Felis catus RAB1A – RAB1A, member RAS onco family

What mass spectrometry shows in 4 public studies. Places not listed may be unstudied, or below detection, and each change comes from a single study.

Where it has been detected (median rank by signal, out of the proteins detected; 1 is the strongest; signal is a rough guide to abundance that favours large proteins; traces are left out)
oocytes — rank 230 of 3200 (1 study)
blood serum — rank 220 of 1600 (1 study)
connective tissue — rank 310 of 1800 (1 study)
heart — rank 310 of 530 (1 study)
skeletal muscle — rank 890 of 2100 (1 study)